**Proteins in serum-free conditioned medium of human HCC4011 lung adenocarcinoma cells [1-284 of 852]**

HCC4011 is a human lung adenocarcinoma cell line carrying the activating EGFR L858R mutation. Cells were rinsed and kept for 24 hours in serum-free RPMI-1640. The conditioned medium was filtered, concentrated and analysed.

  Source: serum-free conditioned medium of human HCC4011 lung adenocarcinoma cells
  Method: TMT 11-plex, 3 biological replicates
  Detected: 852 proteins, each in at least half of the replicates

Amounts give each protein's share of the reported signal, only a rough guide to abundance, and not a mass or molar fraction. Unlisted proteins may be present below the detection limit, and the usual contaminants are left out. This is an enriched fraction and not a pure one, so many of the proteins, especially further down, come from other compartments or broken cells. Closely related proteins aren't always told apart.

| Rank | Gene | Name | Abundance (%) | Known location |
| --- | --- | --- | --- | --- |
| 1 | PLAU | Urokinase-type plasminogen activator | 1.8 | secreted |
| 2 | ENO1 | Alpha-enolase | 1.4 | cytoplasm and cell membrane |
| 3 | PSAP | Prosaposin | 1.1 | lysosome and secreted |
| 4 | AGRN | Agrin | 1.1 | secreted and extracellular space |
| 5 | FN1 | Fibronectin | 1 | secreted and extracellular space |
| 6 | QSOX1 | Sulfhydryl oxidase 1 | 0.91 | Golgi and secreted |
| 7 | HSPG2 | Basement membrane-specific heparan sulfate proteoglycan core protein | 0.89 | secreted and extracellular space |
| 8 | DSG2 | Desmoglein-2 | 0.88 | cell membrane and cell junction |
| 9 | FSTL1 | Follistatin-related protein 1 | 0.87 | secreted |
| 10 | CLSTN1 | Calsyntenin-1 | 0.87 | postsynaptic cell membrane and endoplasmic reticulum |
| 11 | TGFBI | Transforming growth factor-beta-induced protein ig-h3 | 0.86 | secreted and extracellular space |
| 12 | ANXA1 | Annexin A1 | 0.84 | nucleus and cytoplasm |
| 13 | LCN2 | Neutrophil gelatinase-associated lipocalin | 0.84 | secreted and cytoplasmic granule lumen |
| 14 | ACTN4 | Alpha-actinin-4 | 0.84 | nucleus and cytoplasm |
| 15 | FAM3C | Protein FAM3C | 0.77 | secreted and cytoplasmic vesicle |
| 16 | MET | Hepatocyte growth factor receptor | 0.76 | membrane and secreted |
| 17 | HSP90AA1 | Heat shock protein HSP 90-alpha | 0.73 | nucleus and cytoplasm |
| 18 | PLOD1 | Procollagen-lysine,2-oxoglutarate 5-dioxygenase 1 | 0.73 | rough endoplasmic reticulum membrane |
| 19 | KRT8 | Keratin, type II cytoskeletal 8 | 0.69 | cytoplasm and nucleus |
| 20 | MSN | Moesin | 0.67 | cell membrane and cytoplasm |
| 21 | HSPA8 | Heat shock cognate 71 kDa protein | 0.66 | cytoplasm and melanosome |
| 22 | LMNA | Prelamin-A/C | 0.66 | nucleus and nucleoplasm |
| 23 | KRT7 | Keratin, type II cytoskeletal 7 | 0.65 | cytoplasm |
| 24 | GAPDH | Glyceraldehyde-3-phosphate dehydrogenase | 0.63 | cytoplasm and cytosol |
| 25 | HEXB | Beta-hexosaminidase subunit beta | 0.61 | lysosome and cytoplasmic vesicle |
| 26 | IGFBP3 | Insulin-like growth factor-binding protein 3 | 0.59 | secreted and nucleus |
| 27 | APLP2 | Amyloid beta precursor like protein 2 | 0.56 | cell membrane and nucleus |
| 28 | NCL | Nucleolin | 0.56 | nucleus and nucleolus |
| 29 | GSTP1 | Glutathione S-transferase P | 0.53 | cytoplasm and mitochondrion |
| 30 | FLNA | Filamin-A | 0.52 | cytoplasm and cell cortex |
| 31 | EEF2 | Elongation factor 2 | 0.51 | cytoplasm and nucleus |
| 32 | PLEC | Plectin | 0.51 | cytoplasm and cytoskeleton |
| 33 | GALNT2 | Polypeptide N-acetylgalactosaminyltransferase 2 | 0.51 | Golgi and secreted |
| 34 | ALDOA | Fructose-bisphosphate aldolase A | 0.51 | cytoplasm and myofibril |
| 35 | CFB | Complement factor B | 0.49 | secreted and cell surface |
| 36 | CFL1 | Cofilin-1 | 0.48 | nucleus and cytoplasm |
| 37 | THBS1 | Thrombospondin-1 | 0.48 | secreted and cell surface |
| 38 | HSP90AB1 | Heat shock protein HSP 90-beta | 0.47 | cytoplasm and melanosome |
| 39 | CDH1 | Cadherin-1 | 0.47 | cell junction and adherens junction |
| 40 | ANXA2 | Annexin A2 | 0.46 | secreted and extracellular space |
| 41 | APP | Amyloid-beta precursor protein | 0.46 | cell membrane and membrane |
| 42 | GPI | Glucose-6-phosphate isomerase | 0.46 | cytoplasm and secreted |
| 43 | ACTB | Actin, cytoplasmic 1 | 0.46 | cytoplasm and cytoskeleton |
| 44 | TPI1 | Triosephosphate isomerase | 0.46 | cytoplasm |
| 45 | HSPA1B | Heat shock 70 kDa protein 1B | 0.44 | cytoplasm and cytoskeleton |
| 46 | YWHAZ | 14-3-3 protein zeta/delta | 0.43 | cytoplasm and melanosome |
| 47 | PGK1 | Phosphoglycerate kinase 1 | 0.43 | cytoplasm and cytosol |
| 48 | KRT19 | Keratin, type I cytoskeletal 19 | 0.43 |  |
| 49 | TAGLN2 | Transgelin-2 | 0.42 |  |
| 50 | CCN1 | CCN family member 1 | 0.4 | secreted |
| 51 | ALCAM | CD166 antigen | 0.4 | cell membrane and cell projection |
| 52 | C4B | Complement C4-B | 0.37 | secreted and synapse |
| 53 | CLTC | Clathrin heavy chain 1 | 0.37 | cytoplasmic vesicle membrane and membrane |
| 54 | CTSB | Cathepsin B | 0.36 | lysosome and melanosome |
| 55 | P4HB | Protein disulfide-isomerase | 0.35 | endoplasmic reticulum and melanosome |
| 56 | PRDX1 | Peroxiredoxin-1 | 0.34 | cytoplasm and melanosome |
| 57 | IDH1 | Isocitrate dehydrogenase [NADP] cytoplasmic | 0.33 | cytoplasm and cytosol |
| 58 | HSP90B1 | Endoplasmin | 0.32 | endoplasmic reticulum and sarcoplasmic reticulum lumen |
| 59 | MDH2 | Malate dehydrogenase, mitochondrial | 0.32 | mitochondrion |
| 60 | CD109 | CD109 antigen | 0.32 | cell membrane |
| 61 | HSPA5 | Endoplasmic reticulum chaperone BiP | 0.32 | endoplasmic reticulum and melanosome |
| 62 | VIM | Vimentin | 0.31 | cytoplasm and cytoskeleton |
| 63 | PPIB | Peptidyl-prolyl cis-trans isomerase B | 0.31 | virion and endoplasmic reticulum |
| 64 | PKM | Pyruvate kinase PKM | 0.31 | cytoplasm and nucleus |
| 65 | LSR | Lipolysis-stimulated lipoprotein receptor | 0.3 | cell membrane and cell junction |
| 66 | FLNB | Filamin-B | 0.3 | cytoplasm and cell cortex |
| 67 | TIMP2 | Metalloproteinase inhibitor 2 | 0.3 | secreted |
| 68 | HSPA4 | Heat shock 70 kDa protein 4 | 0.3 | cytoplasm |
| 69 | SPINT1 | Kunitz-type protease inhibitor 1 | 0.3 | secreted and cytoplasm |
| 70 | PPIA | Peptidyl-prolyl cis-trans isomerase A | 0.3 | cytoplasm and secreted |
| 71 | GGH | Gamma-glutamyl hydrolase | 0.3 | secreted and extracellular space |
| 72 | HEXA | Beta-hexosaminidase subunit alpha | 0.3 | lysosome |
| 73 | PDIA4 | Protein disulfide-isomerase A4 | 0.29 | endoplasmic reticulum and melanosome |
| 74 | PLOD3 | Multifunctional procollagen lysine hydroxylase and glycosyltransferase LH3 | 0.29 | rough endoplasmic reticulum and endoplasmic reticulum |
| 75 | EFEMP1 | EGF-containing fibulin-like extracellular matrix protein 1 | 0.29 | secreted and extracellular space |
| 76 | TXNRD1 | Thioredoxin reductase 1, cytoplasmic | 0.29 | cytoplasm and nucleus |
| 77 | NPM1 | Nucleophosmin | 0.28 | nucleus and nucleolus |
| 78 | MMP7 | Matrilysin | 0.28 | secreted and extracellular space |
| 79 | B2M | Beta-2-microglobulin | 0.28 | secreted and cell surface |
| 80 | F11R | Junctional adhesion molecule A | 0.28 | cell junction and tight junction |
| 81 | LAMA5 | Laminin subunit alpha-5 | 0.28 | secreted and extracellular space |
| 82 | TKT | Transketolase | 0.27 |  |
| 83 | GSN | Gelsolin | 0.27 | cytoplasm and cytoskeleton |
| 84 | HNRNPA2B1 | Heterogeneous nuclear ribonucleoproteins A2/B1 | 0.27 | nucleus and nucleoplasm |
| 85 | VCL | Vinculin | 0.27 | cell membrane and cell junction |
| 86 | SPARC | SPARC | 0.26 | secreted and extracellular space |
| 87 | PIGR | Polymeric immunoglobulin receptor | 0.26 | cell membrane and secreted |
| 88 | TALDO1 | Transaldolase | 0.26 | nucleus and cytoplasm |
| 89 | PFN1 | Profilin-1 | 0.26 | cytoplasm and cytoskeleton |
| 90 | LGALS3BP | Galectin-3-binding protein | 0.26 | secreted and extracellular space |
| 91 | PGAM1 | Phosphoglycerate mutase 1 | 0.26 |  |
| 92 | TUBA1B | Tubulin alpha-1B chain | 0.25 | cytoplasm and cytoskeleton |
| 93 | LDHA | L-lactate dehydrogenase A chain | 0.25 | cytoplasm |
| 94 | PDIA3 | Protein disulfide-isomerase A3 | 0.25 | endoplasmic reticulum and melanosome |
| 95 | MDK | Midkine | 0.25 | secreted |
| 96 | TUBB4B | Tubulin beta-4B chain | 0.24 | cytoplasm and cytoskeleton |
| 97 | ITGB1 | Integrin beta-1 | 0.24 | cell membrane and cell projection |
| 98 | IGFBP7 | Insulin-like growth factor-binding protein 7 | 0.24 | secreted |
| 99 | CLIC1 | Chloride intracellular channel protein 1 | 0.24 | nucleus and cytoplasm |
| 100 | PCNA | Proliferating cell nuclear antigen | 0.23 | nucleus |
| 101 | GALNT5 | Polypeptide N-acetylgalactosaminyltransferase 5 | 0.23 | Golgi |
| 102 | FUCA2 | Plasma alpha-L-fucosidase | 0.23 | secreted |
| 103 | S100A11 | Protein S100-A11 | 0.23 | cytoplasm and nucleus |
| 104 | PXDN | Peroxidasin homolog | 0.23 | secreted and extracellular space |
| 105 | SPOCK1 | Testican-1 | 0.22 | secreted and extracellular space |
| 106 | FLNC | Filamin-C | 0.22 | cytoplasm and membrane |
| 107 | KRT18 | Keratin, type I cytoskeletal 18 | 0.22 | nucleus and cytoplasm |
| 108 | MYH9 | Myosin-9 | 0.22 | cytoplasm and cytoskeleton |
| 109 | PTGES3 | Prostaglandin E synthase 3 | 0.22 | cytoplasm |
| 110 | PTPRF | Receptor-type tyrosine-protein phosphatase F | 0.21 | membrane |
| 111 | LAMB1 | Laminin subunit beta-1 | 0.21 | secreted and extracellular space |
| 112 | CTSZ | Cathepsin Z | 0.21 | lysosome |
| 113 | HMGB2 | High mobility group protein B2 | 0.21 | nucleus and chromosome |
| 114 | TFPI | Tissue factor pathway inhibitor | 0.21 | secreted and microsome membrane |
| 115 | TPM4 | Tropomyosin alpha-4 chain | 0.21 | cytoplasm and cytoskeleton |
| 116 | HNRNPC | Heterogeneous nuclear ribonucleoproteins C1/C2 | 0.21 | nucleus |
| 117 | ST14 | Suppressor of tumorigenicity 14 protein | 0.21 | membrane |
| 118 | NPEPPS | Puromycin-sensitive aminopeptidase | 0.2 | cytoplasm and cytosol |
| 119 | DAG1 | Dystroglycan 1 | 0.2 | secreted and extracellular space |
| 120 | HSPB1 | Heat shock protein beta-1 | 0.2 | cytoplasm and nucleus |
| 121 | EDIL3 | EGF-like repeat and discoidin I-like domain-containing protein 3 | 0.2 | secreted |
| 122 | COL1A1 | Collagen alpha-1(I) chain | 0.2 | secreted and extracellular space |
| 123 | UCHL1 | Ubiquitin carboxyl-terminal hydrolase isozyme L1 | 0.19 | cytoplasm and endoplasmic reticulum |
| 124 | YWHAG | 14-3-3 protein gamma | 0.19 | cytoplasm and cytosol |
| 125 | AZGP1 | Zinc-alpha-2-glycoprotein | 0.19 | secreted |
| 126 | ANXA5 | Annexin A5 | 0.19 |  |
| 127 | ANXA3 | Annexin A3 | 0.19 |  |
| 128 | STIP1 | Stress-induced-phosphoprotein 1 | 0.19 | cytoplasm and nucleus |
| 129 | CAND1 | Cullin-associated NEDD8-dissociated protein 1 | 0.18 | cytoplasm and nucleus |
| 130 | CPE | Carboxypeptidase E | 0.18 | cytoplasmic vesicle and secretory vesicle |
| 131 | NUCB1 | Nucleobindin-1 | 0.18 | Golgi and cytoplasm |
| 132 | IQGAP1 | Ras GTPase-activating-like protein IQGAP1 | 0.18 | cell membrane and nucleus |
| 133 | WDR1 | WD repeat-containing protein 1 | 0.18 | cytoplasm and cytoskeleton |
| 134 | TARS1 | Threonine--tRNA ligase 1, cytoplasmic | 0.18 | cytoplasm |
| 135 | LAMC1 | Laminin subunit gamma-1 | 0.18 | secreted and extracellular space |
| 136 | NPC2 | NPC intracellular cholesterol transporter 2 | 0.18 | secreted and endoplasmic reticulum |
| 137 | NME2 | Nucleoside diphosphate kinase B | 0.18 | cytoplasm and cell projection |
| 138 | GOLM1 | Golgi membrane protein 1 | 0.18 | Golgi |
| 139 | STC2 | Stanniocalcin-2 | 0.18 | secreted |
| 140 | KLK6 | Kallikrein-6 | 0.17 | secreted and nucleus |
| 141 | MDH1 | Malate dehydrogenase, cytoplasmic | 0.17 | cytoplasm and cytosol |
| 142 | EEF1A1 | Elongation factor 1-alpha 1 | 0.17 | cytoplasm and nucleus |
| 143 | NRP1 | Neuropilin-1 | 0.17 | secreted and mitochondrion |
| 144 | CALU | Calumenin | 0.17 | endoplasmic reticulum and Golgi |
| 145 | MAN2A1 | Alpha-mannosidase 2 | 0.17 | Golgi |
| 146 | FST | Follistatin | 0.17 | secreted and nucleus |
| 147 | PTBP1 | Polypyrimidine tract-binding protein 1 | 0.16 | nucleus |
| 148 | LAMC2 | Laminin subunit gamma-2 | 0.16 | secreted and extracellular space |
| 149 | GPC1 | Glypican-1 | 0.16 | cell membrane and endosome |
| 150 | KPNB1 | Importin subunit beta-1 | 0.16 | cytoplasm and nucleus |
| 151 | VCP | Transitional endoplasmic reticulum ATPase | 0.16 | cytoplasm and cytosol |
| 152 | SDF4 | 45 kDa calcium-binding protein | 0.16 | Golgi and cytoplasm |
| 153 | LGMN | Legumain | 0.16 | lysosome |
| 154 | SPTAN1 | Spectrin alpha chain, non-erythrocytic 1 | 0.16 | cytoplasm and cytoskeleton |
| 155 | YWHAE | 14-3-3 protein epsilon | 0.16 | nucleus and cytoplasm |
| 156 | HNRNPK | Heterogeneous nuclear ribonucleoprotein K | 0.16 | cytoplasm and nucleus |
| 157 | CRABP2 | Cellular retinoic acid-binding protein 2 | 0.16 | cytoplasm and endoplasmic reticulum |
| 158 | FUCA1 | Tissue alpha-L-fucosidase | 0.15 | lysosome |
| 159 | IDS | Iduronate 2-sulfatase | 0.15 | lysosome |
| 160 | PCSK9 | Proprotein convertase subtilisin/kexin type 9 | 0.15 | cytoplasm and secreted |
| 161 | GM2A | Ganglioside GM2 activator | 0.15 | lysosome |
| 162 | PAM | Peptidyl-glycine alpha-amidating monooxygenase | 0.15 | cytoplasmic vesicle and secretory vesicle membrane |
| 163 | SEC22B | Vesicle-trafficking protein SEC22b | 0.15 | endoplasmic reticulum and Golgi |
| 164 | ADAM9 | Disintegrin and metalloproteinase domain-containing protein 9 | 0.15 | cell membrane and secreted |
| 165 | PHGDH | D-3-phosphoglycerate dehydrogenase | 0.15 |  |
| 166 | LAMA3 | Laminin subunit alpha-3 | 0.15 | secreted and extracellular space |
| 167 | DCBLD2 | Discoidin, CUB and LCCL domain-containing protein 2 | 0.15 | membrane |
| 168 | CAP1 | Adenylyl cyclase-associated protein 1 | 0.14 | cell membrane |
| 169 | UBA1 | Ubiquitin-like modifier-activating enzyme 1 | 0.14 | cytoplasm and mitochondrion |
| 170 | TINAGL1 | Tubulointerstitial nephritis antigen-like | 0.14 | secreted |
| 171 | CALR | Calreticulin | 0.14 | endoplasmic reticulum and cytoplasm |
| 172 | TXN | Thioredoxin | 0.14 | nucleus and cytoplasm |
| 173 | PA2G4 | Proliferation-associated protein 2G4 | 0.14 | cytoplasm and nucleus |
| 174 | HNRNPAB | Heterogeneous nuclear ribonucleoprotein A/B | 0.14 | nucleus and cytoplasm |
| 175 | PRDX5 | Peroxiredoxin-5, mitochondrial | 0.13 | mitochondrion and cytoplasm |
| 176 | MINPP1 | Multiple inositol polyphosphate phosphatase 1 | 0.13 | endoplasmic reticulum and secreted |
| 177 | ATRN | Attractin | 0.13 | cell membrane and secreted |
| 178 | CLSTN3 | Calsyntenin-3 | 0.13 | postsynaptic cell membrane and endoplasmic reticulum |
| 179 | OLA1 | Obg-like ATPase 1 | 0.13 | cytoplasm and nucleus |
| 180 | BMP1 | Bone morphogenetic protein 1 | 0.13 | Golgi and secreted |
| 181 | GDI2 | Rab GDP dissociation inhibitor beta | 0.13 | cytoplasm and membrane |
| 182 | NAMPT | Nicotinamide phosphoribosyltransferase | 0.13 | nucleus and cytoplasm |
| 183 | PCDH1 | Protocadherin-1 | 0.13 | cell junction and cell membrane |
| 184 | SERPINE1 | Plasminogen activator inhibitor 1 | 0.13 | secreted |
| 185 | CD9 | CD9 antigen | 0.13 | cell membrane and membrane |
| 186 | HSPA13 | Heat shock 70 kDa protein 13 | 0.13 | microsome and endoplasmic reticulum |
| 187 | MUC5B | Mucin-5B | 0.13 | secreted |
| 188 | LOXL2 | Lysyl oxidase homolog 2 | 0.12 | secreted and extracellular space |
| 189 | EPCAM | Epithelial cell adhesion molecule | 0.12 | lateral cell membrane and cell junction |
| 190 | LDLR | Low-density lipoprotein receptor | 0.12 | cell membrane and membrane |
| 191 | WFDC2 | WAP four-disulfide core domain protein 2 | 0.12 | secreted |
| 192 | PYGL | Glycogen phosphorylase, liver form | 0.12 | cytoplasm and cytosol |
| 193 | EEF1A2 | Elongation factor 1-alpha 2 | 0.12 | endoplasmic reticulum |
| 194 | G6PD | Glucose-6-phosphate 1-dehydrogenase | 0.12 | cytoplasm and cytosol |
| 195 | FASN | Fatty acid synthase | 0.12 | cytoplasm and melanosome |
| 196 | PGD | 6-phosphogluconate dehydrogenase, decarboxylating | 0.12 | cytoplasm |
| 197 | EXT1 | Exostosin-1 | 0.12 | Golgi and endoplasmic reticulum |
| 198 | GANAB | Neutral alpha-glucosidase AB | 0.12 | endoplasmic reticulum and Golgi |
| 199 | COTL1 | Coactosin-like protein | 0.12 | cytoplasm and cytoskeleton |
| 200 | HINT1 | Adenosine 5'-monophosphoramidase HINT1 | 0.12 | cytoplasm and nucleus |
| 201 | DNAJB11 | DnaJ homolog subfamily B member 11 | 0.12 | endoplasmic reticulum |
| 202 | HNRNPD | Heterogeneous nuclear ribonucleoprotein D0 | 0.12 | nucleus and cytoplasm |
| 203 | LDHB | L-lactate dehydrogenase B chain | 0.12 | cytoplasm and mitochondrion |
| 204 | CST3 | Cystatin-C | 0.11 | secreted |
| 205 | PRDX6 | Peroxiredoxin-6 | 0.11 | cytoplasm and lysosome |
| 206 | FSCN1 | Fascin | 0.11 | cytoplasm and cytosol |
| 207 | PSMA6 | Proteasome subunit alpha type-6 | 0.11 | cytoplasm and nucleus |
| 208 | C3 | Complement C3 | 0.11 | secreted and cell surface |
| 209 | SEPTIN9 | Septin-9 | 0.11 | cytoplasm and cytoskeleton |
| 210 | AHNAK | Neuroblast differentiation-associated protein AHNAK | 0.11 | nucleus |
| 211 | HSPE1 | 10 kDa heat shock protein, mitochondrial | 0.11 | mitochondrion |
| 212 | DKK1 | Dickkopf-related protein 1 | 0.11 | secreted |
| 213 | SDC4 | Syndecan-4 | 0.11 | membrane and secreted |
| 214 | TNFRSF12A | Tumor necrosis factor receptor superfamily member 12A | 0.11 | membrane |
| 215 | MYL6 | Myosin light polypeptide 6 | 0.11 |  |
| 216 | EEF1B2 | Elongation factor 1-beta | 0.11 |  |
| 217 | EGFR | Epidermal growth factor receptor | 0.11 | cell membrane and endoplasmic reticulum |
| 218 | SERPINB1 | Leukocyte elastase inhibitor | 0.1 | secreted and cytoplasm |
| 219 | SERPINB7 | Serpin B7 | 0.1 | cytoplasm |
| 220 | TGFB2 | Transforming growth factor beta-2 proprotein | 0.1 | secreted and extracellular space |
| 221 | TIMP1 | Metalloproteinase inhibitor 1 | 0.1 | secreted |
| 222 | PABPC1 | Polyadenylate-binding protein 1 | 0.1 | cytoplasm and stress granule |
| 223 | CSTB | Cystatin-B | 0.1 | cytoplasm and nucleus |
| 224 | BSG | Basigin | 0.1 | melanosome and cell membrane |
| 225 | MMP2 | 72 kDa type IV collagenase | 0.1 | secreted and extracellular space |
| 226 | EZR | Ezrin | 0.1 | apical cell membrane and cell projection |
| 227 | EIF4A1 | Eukaryotic initiation factor 4A-I | 0.1 | cytoplasm and perinuclear region |
| 228 | SRPX2 | Sushi repeat-containing protein SRPX2 | 0.1 | secreted and cytoplasm |
| 229 | MT1E | Metallothionein-1E | 0.1 |  |
| 230 | CTSH | Pro-cathepsin H | 0.1 | lysosome |
| 231 | PDLIM1 | PDZ and LIM domain protein 1 | 0.1 | cytoplasm and cytoskeleton |
| 232 | ACLY | ATP-citrate synthase | 0.1 | cytoplasm and cytosol |
| 233 | CD44 | CD44 antigen | 0.1 | cell membrane and cell projection |
| 234 | CCT8 | T-complex protein 1 subunit theta | 0.1 | cytoplasm and cytoskeleton |
| 235 | CTSC | Dipeptidyl peptidase 1 | 0.1 | lysosome |
| 236 | CAPN2 | Calpain-2 catalytic subunit | 0.099 | cytoplasm and cell membrane |
| 237 | PTK7 | Inactive tyrosine-protein kinase 7 | 0.098 | membrane and cell junction |
| 238 | EIF5A | Eukaryotic translation initiation factor 5A-1 | 0.098 | cytoplasm and nucleus |
| 239 | RACK1 | Small ribosomal subunit protein RACK1 | 0.097 | cell membrane and cytoplasm |
| 240 | AKR1B1 | Aldo-keto reductase family 1 member B1 | 0.096 | cytoplasm |
| 241 | LGALS3 | Galectin-3 | 0.096 | cytoplasm and nucleus |
| 242 | HNRNPA1 | Heterogeneous nuclear ribonucleoprotein A1 | 0.096 | nucleus and cytoplasm |
| 243 | PLS3 | Plastin-3 | 0.095 | cytoplasm |
| 244 | ITGA2 | Integrin alpha-2 | 0.095 | membrane |
| 245 | ATP6AP1 | V-type proton ATPase subunit S1 | 0.094 | endoplasmic reticulum and cytoplasmic vesicle |
| 246 | CDH3 | Cadherin-3 | 0.094 | cell membrane |
| 247 | SEMA7A | Semaphorin-7A | 0.093 | cell membrane |
| 248 | AHCY | Adenosylhomocysteinase | 0.092 | cytoplasm and melanosome |
| 249 | SYNCRIP | Heterogeneous nuclear ribonucleoprotein Q | 0.092 | cytoplasm and microsome |
| 250 | ANP32A | Acidic leucine-rich nuclear phosphoprotein 32 family member A | 0.091 | nucleus and cytoplasm |
| 251 | B4GALT1 | Beta-1,4-galactosyltransferase 1 | 0.091 | Golgi and cell membrane |
| 252 | GLOD4 | Glyoxalase domain-containing protein 4 | 0.09 | mitochondrion |
| 253 | ACTN1 | Alpha-actinin-1 | 0.09 | cytoplasm and cytoskeleton |
| 254 | RAN | GTP-binding nuclear protein Ran | 0.09 | nucleus and cytoplasm |
| 255 | ITGA3 | Integrin alpha-3 | 0.089 | cell membrane and cell projection |
| 256 | CTSA | Lysosomal protective protein | 0.089 | lysosome |
| 257 | FKBP4 | Peptidyl-prolyl cis-trans isomerase FKBP4 | 0.088 | cytoplasm and cytosol |
| 258 | SFN | 14-3-3 protein sigma | 0.088 | cytoplasm and nucleus |
| 259 | PARK7 | Parkinson disease protein 7 | 0.088 | cell membrane and cytoplasm |
| 260 | LASP1 | LIM and SH3 domain protein 1 | 0.088 | cytoplasm and cell cortex |
| 261 | GALNT10 | Polypeptide N-acetylgalactosaminyltransferase 10 | 0.088 | Golgi |
| 262 | RBMX | RNA-binding motif protein, X chromosome | 0.088 | nucleus |
| 263 | PGM1 | Phosphoglucomutase-1 | 0.087 | cytoplasm |
| 264 | CFH | Complement factor H | 0.087 | secreted |
| 265 | TACSTD2 | Tumor-associated calcium signal transducer 2 | 0.086 | membrane |
| 266 | AP2B1 | AP-2 complex subunit beta | 0.085 | cell membrane and membrane |
| 267 | NUDC | Nuclear migration protein nudC | 0.085 | cytoplasm and cytoskeleton |
| 268 | RPLP0 | Large ribosomal subunit protein uL10 | 0.085 | nucleus and cytoplasm |
| 269 | YWHAQ | 14-3-3 protein theta | 0.085 | cytoplasm |
| 270 | CTSV | Cathepsin L2 | 0.084 | lysosome |
| 271 | SPTBN1 | Spectrin beta chain, non-erythrocytic 1 | 0.084 | cytoplasm and cytoskeleton |
| 272 | CFI | Complement factor I | 0.084 | secreted and extracellular space |
| 273 | PCBP1 | Poly(rC)-binding protein 1 | 0.084 | nucleus and cytoplasm |
| 274 | LMNB1 | Lamin-B1 | 0.084 | nucleus |
| 275 | PLAT | Tissue-type plasminogen activator | 0.084 | secreted and extracellular space |
| 276 | CTHRC1 | Collagen triple helix repeat-containing protein 1 | 0.083 | secreted and extracellular space |
| 277 | TPP1 | Tripeptidyl-peptidase 1 | 0.083 | lysosome and melanosome |
| 278 | PROS1 | Vitamin K-dependent protein S | 0.083 | secreted |
| 279 | PRDX3 | Thioredoxin-dependent peroxide reductase, mitochondrial | 0.082 | mitochondrion and cytoplasm |
| 280 | XRCC5 | X-ray repair cross-complementing protein 5 | 0.082 | nucleus and nucleolus |
| 281 | GLO1 | Lactoylglutathione lyase | 0.082 |  |
| 282 | BLVRA | Biliverdin reductase A | 0.082 | cytoplasm and cytosol |
| 283 | RBBP4 | Histone-binding protein RBBP4 | 0.082 | nucleus and chromosome |
| 284 | GSTO1 | Glutathione S-transferase omega-1 | 0.08 | cytoplasm and cytosol |

Urokinase (PLAU) heads the list, followed by prosaposin, agrin, fibronectin and the neutrophil gelatinase-associated lipocalin LCN2. The simple-epithelial keratins KRT8, KRT7 and KRT19 are also detected. These are intracellular filament proteins, so their presence points to some release of cell contents into the medium.